Glycerol-3-phosphate dehydrogenase (GPD1L) in Sus scrofa

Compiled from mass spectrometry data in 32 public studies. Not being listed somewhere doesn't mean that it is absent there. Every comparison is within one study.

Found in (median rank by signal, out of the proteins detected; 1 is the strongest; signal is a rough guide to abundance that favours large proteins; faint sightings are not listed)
- right ventricle [#150 of 5000 (1 study)]
- left ventricle [#160 of 5000 (1 study)]
- pancreas [#240 of 6500 (2 studies, 87 to 390)]
- left atrium [#260 of 5200 (1 study)]
- heart left ventricle [#190 of 2400 (2 studies, 160 to 210)]
- right atrium [#280 of 5200 (1 study)]
- pancreatic ductal organoids [#520 of 8300 (1 study)]
- stomach pylorus [#400 of 3000 (1 study)]
- lung [#380 of 2800 (2 studies, 160 to 610)]
- liver [#480 of 3700 (2 studies, 360 to 590)]
- lung lower lobe [#480 of 3200 (1 study)]
- skeletal muscle [#480 of 3000 (1 study)]
- lung upper lobe [#480 of 2900 (1 study)]
- duodenum [#590 of 3500 (1 study)]
- artery [#460 of 2100 (1 study)]
- jejunum [#600 of 3500 (1 study)]
- heart [#530 of 2400 (1 study)]
- kidney [#660 of 3300 (1 study)]
- lung [#780 of 4200 (2 studies, 410 to 1100)]
- cecum [#730 of 3500 (1 study)]
- caudate nucleus [#940 of 5100 (1 study)]
- ileum [#780 of 3300 (1 study)]
- granulosa cells [#880 of 3700 (2 studies, 830 to 930)]
- cerebral cortex [#1100 of 4600 (1 study)]
- fermented sausage (Sus scrofa with Lactococcus lactis) [#760 of 1900 (1 study)]
- IPEC-J2 cells [#790 of 2000 (1 study)]
- endometrium [#1300 of 5100 (1 study)]
- longissimus dorsi muscle [#1400 of 5100 (1 study)]
- anterior pituitary cells [#1600 of 6400 (1 study)]
- proximal colon [#1200 of 3500 (1 study)]
- IPEC-J2 cells (Sus scrofa with Salmonella enterica) [#990 of 2100 (1 study)]
- distal colon [#1300 of 3200 (1 study)]
- glomerulus [#870 of 1400 (1 study)]
- airway leukocytes [#1200 of 2400 (1 study)]
- peripheral blood mononuclear cells [#1500 of 2800 (1 study)]
- breast [#1500 of 2200 (1 study)]
- stomach fundus [#1700 of 2400 (1 study)]

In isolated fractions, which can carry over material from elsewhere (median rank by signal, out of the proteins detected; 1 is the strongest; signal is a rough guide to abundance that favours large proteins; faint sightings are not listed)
- gastric parietal cells, tubulovesicles [#210 of 2400 (1 study)]
- kidney, cytosol [#180 of 1600 (1 study)]
- gastric parietal cells, stimulation-associated vesicles [#260 of 2400 (1 study)]
- liver, cytosol [#260 of 1300 (1 study)]
- seminal plasma, extracellular vesicles [#360 of 1700 (2 studies, 320 to 400)]

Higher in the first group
- longissimus dorsi muscle of large-body Lijiang pigs | 6 months vs 0 months old, large-body Lijiang pigs | 2.4x (n=3)
- longissimus dorsi muscle of small-body Lijiang pigs | 6 months vs 0 months old, small-body Lijiang pigs | 2.6x (n=3)

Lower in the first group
- skeletal muscle (tibialis cranialis) of 3.5-month-old pigs | Duchenne muscular dystrophy model (DMD exon 52 deletion) vs wild type | 1.7x (n=3)